## RHTO_06289 Lactoylglutathione lyase, Rhodotorula toruloides

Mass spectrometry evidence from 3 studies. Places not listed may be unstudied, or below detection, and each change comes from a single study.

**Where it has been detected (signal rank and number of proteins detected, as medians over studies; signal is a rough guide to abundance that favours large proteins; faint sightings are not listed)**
- cultured cells | #260 of 2800 (3 studies, 250 to 690)

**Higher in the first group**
- xylose vs glucose as sole carbon source [Rhodotorula toruloides CBS 14 cells grown in batch bioreactor cultures under nitrogen limitation]: 3.4x (n=3)
- xylose vs glucose as carbon source, exponential phase [Rhodotorula toruloides CCT 7815 cells grown in batch bioreactors in chemically defined mineral medium]: 3.4x (n=2)